**RpS16, Small ribosomal subunit protein uS9 in Drosophila melanogaster [Q9W237]**

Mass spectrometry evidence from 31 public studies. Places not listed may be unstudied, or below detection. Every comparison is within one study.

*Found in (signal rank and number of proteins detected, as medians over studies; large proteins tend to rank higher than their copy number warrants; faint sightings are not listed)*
• prepupa — no. 72 of 6900 (1 study)
• male accessory gland — no. 47 of 1500 (1 study)
• testis — no. 100 of 5700 (1 study)
• S2 cells — no. 67 of 1400 (1 study)
• embryo — no. 100 of 1600 (1 study)
• S2 cells (Drosophila melanogaster with Cricket paralysis virus) — no. 81 of 750 (2 studies, 72 to 90)
• larva — no. 220 of 5100 (2 studies, 87 to 360)
• S2R+ cells — no. 220 of 4200 (1 study)
• midgut — no. 160 of 1400 (3 studies, 140 to 370)
• head — no. 340 of 4600 (4 studies, 140 to 760)
• flight muscle — no. 250 of 2200 (1 study)
• whole body — no. 310 of 3100 (3 studies, 210 to 380)
• female reproductive tract — no. 250 of 1700 (1 study)
• trachea — no. 220 of 700 (1 study)
• preblastoderm embryo extract — no. 570 of 2500 (1 study)

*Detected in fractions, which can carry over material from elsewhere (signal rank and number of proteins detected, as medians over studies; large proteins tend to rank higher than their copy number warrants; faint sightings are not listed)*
• L2-4 cells, soluble nuclear extract — no. 20 of 3800 (1 study)
• L2-4 cells, membranes — no. 33 of 3900 (1 study)
• L2-4 cells, cytoplasm — no. 31 of 3300 (1 study)
• S2 cells, lipid droplets — no. 44 of 4100 (1 study)
• embryo, nucleus — no. 41 of 3600 (1 study)
• embryo, nuclear matrix — no. 29 of 1300 (1 study)
• L2-4 cells, final pellet — no. 56 of 3300 (1 study)
• L2-4 cells, chromatin — no. 73 of 3400 (1 study)
• brain, mitochondria — no. 200 of 2000 (1 study)
• Kc167 cells, nucleus — no. 340 of 3600 (1 study)

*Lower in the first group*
• P. entomophila infection (16 h) vs uninfected — dissected guts of adult female Drosophila melanogaster — 1.6-fold (n=5)
• lgl mutant vs wild type, at 18 h — heads of adult Drosophila melanogaster — 2-fold (n=3)
• Fl(2)d knockdown vs lacZ control knockdown — Drosophila S2R+ cells — 1.5-fold (n=4)

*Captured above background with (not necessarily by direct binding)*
• GFP-Aub pull-down in oskar mutant embryos vs GFP alone — anti-GFP pull-downs from 0-2 h Drosophila melanogaster embryos expressing cytoplasmic GFP — 2.7-fold (n=4)
• NTAP-Ph pull-down vs mock pull-down — anti-protein A pull-downs from cryo-milled Drosophila melanogaster embryos — 2.4-fold (n=3)
• Golgi Mgat2-TurboID vs cytosolic V5-TurboID labeling — NeutrAvidin pull-downs of biotinylated proteins from fat body of Drosophila melanogaster larvae 6 h after wing imaginal disc ablation — 2.1-fold (n=3)
• Golgi Mgat2-TurboID vs cytosolic V5-TurboID labeling — NeutrAvidin pull-downs of biotinylated proteins from fat body of Drosophila melanogaster larvae 0 h after wing imaginal disc ablation — 2-fold (n=3)
• ER BirA*G3-ER vs cytosolic V5-TurboID labeling — NeutrAvidin pull-downs of biotinylated proteins from fat body of Drosophila melanogaster larvae 0 h after wing imaginal disc ablation — 2.3-fold (n=3)

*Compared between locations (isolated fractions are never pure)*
• jump muscle vs flight muscle — Drosophila melanogaster — 1.4-fold lower (n=2)